## Mus musculus Adgrb2 (Adhesion G protein-coupled receptor B2)

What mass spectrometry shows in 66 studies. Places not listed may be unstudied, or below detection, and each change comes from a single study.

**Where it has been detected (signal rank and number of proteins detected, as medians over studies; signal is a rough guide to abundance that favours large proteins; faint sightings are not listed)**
cerebrospinal fluid  #430 of 1800 (5 studies, 280 to 1100)
cerebral cortex  #2400 of 6600 (5 studies, 1700 to 4500)
hippocampus  #2500 of 5700 (18 studies, middle half 2000 to 2900)
prefrontal cortex  #2700 of 6200 (3 studies, 2700 to 3300)
olfactory bulb  #2800 of 5200 (2 studies, 2200 to 3300)
frontal cortex  #2900 of 5400 (2 studies, 2800 to 2900)
brain  #3200 of 6000 (16 studies, middle half 2900 to 3600)
hippocampal neurons  #3700 of 8000 (1 study)
striatum  #3500 of 7200 (4 studies, 2200 to 5300)
cortical neurons  #3900 of 8600 (1 study)
dentate gyrus  #3100 of 4700 (1 study)
primary neurons  #4900 of 9200 (1 study)
retina  #4800 of 7300 (1 study)
cortex  #4600 of 6700 (1 study)
thalamus  #5600 of 8800 (1 study)
dorsal root ganglion  #5800 of 8800 (2 studies, 4800 to 6700)
liver  #6300 of 11000 (1 study)
kidney  #6600 of 11000 (1 study)

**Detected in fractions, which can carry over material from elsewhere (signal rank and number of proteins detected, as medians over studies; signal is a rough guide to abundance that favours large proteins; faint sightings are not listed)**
cerebral cortex, synaptoneurosomes  #1500 of 8600 (1 study)
hippocampus, synaptosomes  #1200 of 5000 (1 study)

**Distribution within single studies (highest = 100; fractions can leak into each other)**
brain 100, liver 29, kidney 26
hippocampus 100, frontal cortex 78, olfactory bulb 58, striatum 46, down to cerebellum 17

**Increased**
4 weeks vs 1 week of age — brain of C57BL/6J mice — 1.9× (n=9)

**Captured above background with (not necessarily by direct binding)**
PSD95 turboID vs cytosolic turboID — streptavidin pull-downs of biotinylated proteins from mouse cortical neurons — 6.1× (n=2)
PSD95 intrabody-TurboID vs control TurboID, wild-type mice, 1 month — biotinylated proteins captured from hippocampal CA1 pyramidal neurons of mice — 10× (n=4)
PSD95 intrabody-TurboID vs control TurboID, AppNL-G-F mice, 1 month — biotinylated proteins captured from hippocampal CA1 pyramidal neurons of mice — 7.5× (n=4)
PSD95 intrabody-TurboID vs control TurboID, wild-type mice, 6 months — biotinylated proteins captured from hippocampal CA1 pyramidal neurons of mice — 8.3× (n=4)
PSD95 intrabody-TurboID vs control TurboID, AppNL-G-F mice, 6 months — biotinylated proteins captured from hippocampal CA1 pyramidal neurons of mice — 8.4× (n=4); this study has 3 more such comparisons
PSD-targeted TurboID vs cytoplasmic TurboID — streptavidin pull-downs from somatosensory cortex of Tlx3-Cre mice (layer 5 IT neurons) — 10× (n=3)
PSD-targeted TurboID vs no TurboID — streptavidin pull-downs from somatosensory cortex of Sim1-Cre mice (layer 5 PT neurons) — quantified only in Sim1 PSD (n=2)
PSD-targeted TurboID vs cytoplasmic TurboID — streptavidin pull-downs from somatosensory cortex of Sim1-Cre mice (layer 5 PT neurons) — 7× (n=3)

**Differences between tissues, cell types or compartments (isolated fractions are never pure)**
cerebellum vs hippocampus, males — Mus musculus synaptic membranes — 12× lower (n=4)
cerebellum vs frontal cortex — Mus musculus — 4.4× lower (n=8)
kidney vs brain — Mus musculus — 4× lower (n=2)
liver vs brain — Mus musculus — 3.5× lower (n=2)

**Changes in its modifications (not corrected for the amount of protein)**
S1452 phosphorylation (Q8CGM1): pilocarpine-induced status epilepticus vs mock treatment, both 4 h after, diazepam given to both — hippocampus of adult male C57BL/6N mice — 1.3× lower (n=4)
S1497 phosphorylation (Q8CGM1): TrkC D240A;D242A knock-in vs wild type — cortex of 4-6 week-old mice — 1.4× higher (n=4)
T1375 phosphorylation (Q8CGM1): high KCl (56 mM, 5 min) vs low KCl (5.6 mM, 5 min) — cultured hippocampal neurons from mouse embryos (DIV21) — 2.7× lower (n=4)